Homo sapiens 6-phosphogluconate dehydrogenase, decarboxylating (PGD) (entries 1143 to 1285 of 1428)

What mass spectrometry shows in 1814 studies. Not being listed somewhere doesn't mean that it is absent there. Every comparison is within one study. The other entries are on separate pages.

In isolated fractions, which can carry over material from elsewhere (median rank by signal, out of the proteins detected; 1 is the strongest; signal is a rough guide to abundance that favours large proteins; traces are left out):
• HCT116 cells, nucleus  rank 470 of 3500 (1 study)
• pancreatic cancer cell lines, nucleus  rank 420 of 2800 (1 study)
• cerebral cortex, synaptoneurosomes  rank 580 of 5400 (1 study)
• MIHA cells, extracellular vesicles  rank 340 of 1800 (1 study)
• adipose-derived mesenchymal stromal cells, culture medium  rank 240 of 880 (3 studies, 200 to 340)
• liver, RIPA-soluble fraction  rank 390 of 2200 (1 study)
• HEK293 cells, mitochondria  rank 600 of 5200 (4 studies, 370 to 1100)
• virions (Zaire ebolavirus with Homo sapiens)  rank 490 of 3300 (1 study)
• liver, S9 fraction  rank 250 of 850 (1 study)
• Huh7 cells, nucleus  rank 570 of 4200 (1 study)
• fetal cortex cerebroids, soluble ECM fraction  rank 480 of 2800 (1 study)
• blood serum, depleted of abundant proteins  rank 320 of 1200 (1 study)
• umbilical vein endothelial cells, mitochondria (Homo sapiens with Acinetobacter baumannii)  rank 460 of 2600 (1 study)
• HBEC34-KT cells, culture medium  rank 340 of 1400 (1 study)
• ascites, extracellular vesicles  rank 500 of 2900 (1 study)
• breast adipose tissue, extracellular vesicles  rank 440 of 2300 (1 study)
• NLF cells, plasma membrane  rank 610 of 4300 (1 study)
• NB-EBC1 cells, plasma membrane  rank 670 of 5000 (1 study)
• Brodmann area 39 cortex, sarkosyl-insoluble fraction  rank 330 of 1200 (1 study)
• breast cancer bone metastatic cells, Dact1 condensates  rank 320 of 1100 (1 study)
• frontal cortex, high-speed pellet  rank 320 of 1100 (1 study)
• HEK293 cells, nucleoplasm  rank 620 of 4000 (1 study)
• HIPEC cells, extracellular vesicles (Homo sapiens with Human betaherpesvirus 5)  rank 480 of 2300 (1 study)
• stem cells from human exfoliated deciduous teeth, culture medium  rank 460 of 2100 (1 study)
• substantia nigra, neuromelanin granules  rank 420 of 1800 (1 study)
• HEK293T cells, culture medium  rank 400 of 1600 (1 study)
• MDA-MB-231 cells, extracellular vesicles  rank 440 of 1900 (4 studies, 130 to 530)
• AMO-1 cells, cell surface  rank 480 of 2200 (1 study)
• NCI-H2081 cells, culture medium  rank 390 of 1400 (1 study)
• BEAS-2B cells, nucleus  rank 620 of 3600 (1 study)
• metastatic melanoma tissue, extracellular vesicles  rank 810 of 6000 (1 study)
• umbilical vein endothelial cells, mitochondria  rank 560 of 2900 (1 study)
• SH-SY5Y cells, plasma membrane  rank 720 of 4600 (1 study)
• HEK293T cells, lysosomes  rank 550 of 2700 (1 study)
• OMM2.5 cells, extracellular vesicles  rank 450 of 1600 (1 study)
• ARPE-19 cells, extracellular vesicles  rank 480 of 1700 (1 study)
• blood plasma, depleted of abundant proteins  rank 590 of 2600 (4 studies, 380 to 790)
• IMR-5 cells, plasma membrane  rank 800 of 4500 (1 study)
• induced pluripotent stem cells, mitochondria-enriched membranes  rank 690 of 3300 (1 study)
• SK-N-BE(2)-C cells, plasma membrane  rank 840 of 4900 (1 study)
• retinal pigment epithelium, mitochondria-enriched fraction  rank 770 of 4100 (1 study)
• stomach, ultrafiltrate below 10 kDa  rank 500 of 1700 (1 study)
• HIPEC cells, extracellular vesicles  rank 580 of 2200 (1 study)
• iPSC-derived cardiac fibroblast matrix, decellularized extracellular matrix  rank 940 of 5700 (1 study)
• NCI-H358 tumoroids, extracellular matrix extract  rank 640 of 2500 (1 study)
• DOK cells, migrasomes  rank 610 of 2300 (1 study)
• NCCIT cells, membranes  rank 780 of 3400 (1 study)
• hippocampus, RIPA buffer extract  rank 930 of 4200 (1 study)
• neuroblastoma xenograft, plasma membrane  rank 950 of 4300 (1 study)
• RPE1 cells, chromatin  rank 990 of 4600 (1 study)
• L363 cells, cell surface  rank 810 of 3000 (1 study)
• SH-SY5Y cells, mitochondria  rank 840 of 3000 (1 study)
• KM12L4a cells, culture medium  rank 820 of 2700 (1 study)
• U2OS cells, mitochondria-enriched membranes  rank 980 of 3900 (1 study)
• 16HBE14o- cells, microvesicles  rank 980 of 3800 (1 study)
• 16HBE14o- cells, microvesicles (Homo sapiens with Mycobacteroides abscessus)  rank 1100 of 4500 (1 study)
• fibroblasts, organelles (Homo sapiens with Murine respirovirus)  rank 1400 of 6700 (1 study)
• fibroblasts, organelles  rank 1400 of 6700 (1 study)
• liver, low-speed pellet  rank 1000 of 3600 (1 study)
• HEK293F cells, microsomes  rank 1100 of 3500 (1 study)
• angular gyrus, sarkosyl-insoluble fraction  rank 1500 of 7500 (1 study)
• liver, microsomes  rank 1100 of 3800 (1 study)
• HEK293F cells, nucleus  rank 1300 of 5100 (1 study)
• brain white matter, myelin  rank 1300 of 4600 (1 study)
• fibroblasts, nucleus (Homo sapiens with Murine respirovirus)  rank 1800 of 6600 (1 study)

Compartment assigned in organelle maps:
• cytosol  U2OS cells, HFFF2 cells, HEK293 cells, SGBS adipocytes, SGBS preadipocytes, THP-1 cells, iNeurons, HaCaT cells, A549 cells
• cytoplasm  MRC-5 cells, fibroblasts, liver

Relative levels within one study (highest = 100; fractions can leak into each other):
• HBMEC/ciB cells plasma membrane 100, HBMEC/ciB cells crude membranes 90, hCMEC/D3 cells plasma membrane 34, hCMEC/D3 cells crude membranes 29
• HCC1187 cells 100, HCC70 cells 100, BT-549 cells 73, MCF7 cells 59, down to HCC1569 cells 40
• Kupffer cells 100, hepatocytes 52, liver sinusoidal endothelial cells 51, hepatic stellate cells 27
• induced pluripotent stem cells 100, embryoid bodies 98, foreskin fibroblasts 52
• A-498 cells 100, Caki-2 cells 76, Caki-1 cells 45, ECRF24 cells 43, down to ACHN cells 29
• SKM-1 cells 100, SET-2 cells 78, EOL-1 cells 74, PL-21 cells 74, down to OCI-AML3 cells 15
• SK-MEL-1 cells 100, SH-4 cells 89, RPMI-7951 cells 83, A375 cells 69, down to G-361 cells 46
• MDA-MB-453 cells extracellular vesicles 100, ZR-75 cells extracellular vesicles 27, MCF7 cells extracellular vesicles 19, MDA-MB-231 cells extracellular vesicles 18
• Hs 766T cells 100, AsPC-1 cells 71, MIA PaCa-2 cells 36, PL45 cells 17
• NUGC cells 100, HFE cells 35, MKN cells 31
• fractions of trophectoderm stem cells: extracellular vesicles 100, whole 67, nanovesicles 44
• Jurkat cells 100, CAL-33 cells 84, HEK293T cells 50, SK-N-AS cells 36
• adipocytes 100, white adipose tissue 60, stromal vascular fraction 28
• HuH-1 cells 100, PLC/PRF/5 cells 78, Huh7 cells 33, HuH-6 cells 23, down to HLE cells 11
• NCI-H2030 cells 100, MCF7 cells 90, K562 cells 87, Jurkat cells 75, down to NCI-H1975 cells 19
• AsPC-1 cells 100, HPAC cells 95, MIA PaCa-2 cells 91, SW1990 cells 83, down to Panc 10.05 cells 36
• HuH-1 cells 100, PLC/PRF/5 cells 78, Huh7 cells 33, Huh-6 cells 23, down to HLE cells 11
• NCI-H1437 cells culture medium 100, NCI-H1975 cells culture medium 12, NCI-H23 cells culture medium 9
• fractions of blood plasma: extracellular vesicles 100, depleted of abundant proteins 10
• astrocytes 100, GIN28 cells 87, GIN31 cells 36, GIN8 cells 35
• GIN28 cells membranes 100, astrocytes membranes 89, GIN8 cells membranes 28, GIN31 cells membranes 25
• PANC-1 cells 100, PANC-1 and stellate cell co-culture 79, pancreatic stellate cells 19
• NIH:OVCAR-3 cells 100, KURAMOCHI cells 89, IGROV1 cells 61, SK-OV-3 cells 60, down to JHOC-5 cells 28
• red blood cells 100, reticulocytes 60, bone marrow reticulocytes 26
• fractions of neural stem cells: cytosol 100, whole 95, nucleus 29
• fractions of HEK293T cells: whole 100, microsomes 72, REEP5-positive ER membrane vesicles 23

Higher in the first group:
• PeS-9 (4 µM, 48 h) vs DMSO vehicle [human 22Rv1 prostate cancer cells]: 1.8x (n=3)
• 22Rv1 prostate cancer cells vs benign RWPE-1 cells, both in MEM [human 22Rv1 prostate cancer cells vs human RWPE-1 benign prostate epithelial cells]: 1.7x (n=3)
• about 26 weeks vs about 20 weeks of gestation [albumin-depleted amniotic fluid from pregnant women]: 1.5x (n=7)
• about 31-33 weeks vs about 20 weeks of gestation [albumin-depleted amniotic fluid from pregnant women]: 2.2x (n=7)
• about 31-33 weeks vs about 26 weeks of gestation [albumin-depleted amniotic fluid from pregnant women]: 1.5x (n=7)
• Crohn's disease affected area vs control [ascending colon biopsies from pediatric patients]: 1.7x (n=32)
• ulcerative colitis affected area vs control [ascending colon biopsies from pediatric patients]: 1.7x (n=30)
• EBV infection (7 days) vs uninfected [primary B cells isolated from human peripheral blood and cultured]: 1.3x (n=3)
• EBV infection (14 days) vs uninfected [primary B cells isolated from human peripheral blood and cultured]: 1.3x (n=3)
• 7 days storage vs immediate processing, citrate tube [large extracellular vesicles isolated from blood plasma of healthy adults]: 4.8x (n=3)
• COVID-19 patients vs healthy controls [high-abundance-protein-depleted serum from adult humans]: 1.4x (n=7)
• BT-549 triple-negative breast cancer cells vs non-tumorigenic MCF-10A cells [human BT-549 breast cancer cells vs human MCF-10A breast epithelial cells]: 1.7x (n=9)
• SARS-CoV-2 infection (24 h) vs mock [human Calu-3 cells]: 2.6x (n=3)
• complicated lesion vs atheromatous plaque [human carotid artery tissue]: quantified only in Complicated lesion (n=5)
• day 43 vs day 0 of differentiation [human cerebral organoids derived from stem cells]: 1.6x (n=4)
• day 70 vs day 0 of differentiation [human cerebral organoids derived from stem cells]: 1.8x (n=4)
• day 120 vs day 0 of differentiation [human cerebral organoids derived from stem cells]: 1.7x (n=4)
• 0.1% blood spike-in vs no blood [cerebrospinal fluid from human donors]: 14x (n=4)
• 1% blood spike-in vs no blood [cerebrospinal fluid from human donors]: 62x (n=4)
• subarachnoid hemorrhage vs control [cerebrospinal fluid from human patients]: 2.6x (n=4)
• inflamed Crohn's disease vs non-IBD control [colon mucosa from surgical resections of humans]: 1.5x (n=8)
• colorectal adenocarcinoma vs matched benign colonic mucosa [colorectal adenocarcinoma tissue of colorectal cancer patients vs colonic mucosa of colorectal cancer patients]: 1.7x (n=15)
• conversion into adipocyte-like cells vs non-converted fibroblasts [normal human dermal fibroblasts cultured in vitro]: 1.7x (n=6)
• rosiglitazone vs solvent control [adipocytes differentiated in culture from stromal vascular fraction cells of human subcutaneous adipose tissue]: 3.4x (n=7)
• neoplastic parenchyma vs histologically healthy acinar parenchyma [microdissected parenchymal regions of pancreas from pancreatic ductal adenocarcinoma patients]: 1.6x (n=9)
• CSC-enriched spheroids in serum-free 3D culture vs adherent parental cells in serum-containing medium [human HCT116 colorectal cancer cells]: 2x (n=3)
• E326K GCase overexpression vs empty vector [human Flp-In T-REx HEK293 cells inducibly expressing V5-FLAG-tagged GCase or empty vector]: 1.5x (n=2)
• L444P GCase overexpression vs empty vector [human Flp-In T-REx HEK293 cells inducibly expressing V5-FLAG-tagged GCase or empty vector]: 1.4x (n=2)
• TSPAN2 overexpression vs CD63 overexpression [extracellular vesicles from human HEK-293T cells]: 1.6x (n=3)
• MG132 vs DMSO in cysteine-free medium [human HEK293T cells]: 2.2x (n=4)
• MLN4924 vs DMSO in cysteine-free medium [human HEK293T cells]: 1.7x (n=4)
• 14 days on 2D polystyrene vs day 0 [CD34-positive hematopoietic stem cells from mobilized peripheral blood of healthy donors, expanded in vitro]: 1.8x (n=4)
• 14 days on 3D PDMS scaffolds vs day 0 [CD34-positive hematopoietic stem cells from mobilized peripheral blood of healthy donors, expanded in vitro]: 1.6x (n=4)
• 5 µM tebufenpyrad (24 h) vs DMSO solvent control [culture medium of differentiated human HepaRG cells]: 3.1x (n=3)
• 10 µM tebufenpyrad (24 h) vs DMSO solvent control [culture medium of differentiated human HepaRG cells]: 5.3x (n=3)
• venetoclax-azacitidine resistant subline vs parental [human HL-60 acute myeloid leukemia cells]: 1.8x (n=4)
• ATRA (10 µM, 72 h) vs no ATRA, wild type [human HL-60 cells]: 3.9x (n=2)
• PSTK knockout vs wild type [human HT-1080 cells]: 1.7x (n=5)
• PSTK knockout vs wild type, both treated with BSO [human HT-1080 cells]: 1.8x (n=5)
• day 7 vs day 0 of differentiation [human imBMEP-A immortalized bone marrow erythroid progenitor cells]: 1.6x (n=8)
• Inflachromene (5 days) vs untreated [proliferative early-passage human IMR90 lung fibroblasts]: 2.3x (n=3)
• serum starvation (0.01% FBS, 1 day) vs complete medium [proliferative early-passage human IMR90 lung fibroblasts]: 2.9x (n=3)
• iPSC 201B7 vs parental dermal fibroblasts [human induced pluripotent stem cells 201B7 vs human dermal fibroblasts HDF1388 in culture]: 1.8x (n=3)
• aneurysm tissue without thrombus vs control aorta [infrarenal abdominal aorta tissue from human adults]: 2.7x (n=5)
• lesional vs non-lesional skin of psoriasis patients [laser-microdissected inner epidermis (excluding stratum corneum) of human skin biopsies]: 1.6x (n=8)
• day 28 of neuronal differentiation vs undifferentiated iPSCs [human KOLF2.1J iPSCs differentiated into neurons in culture]: 1.5x (n=5)
• ATP6V1E1 knockdown vs non-targeting control [lysosomes isolated by Lyso-IP from human K562 CRISPRi cells (total lysosomal extract)]: 2.1x (n=3)
• day 34 vs day 22 of differentiation [kidney organoids differentiated from human induced pluripotent stem cells]: 1.6x (n=3)
• 25 µM rosiglitazone (72 h) vs untreated [human KKU-100 cholangiocarcinoma cells]: 1.7x (n=3)
• differentiation day 3 (72 h) vs proliferating myoblasts (day -1) [immortalized human KM155C25 skeletal muscle satellite cells]: 1.5x (n=3)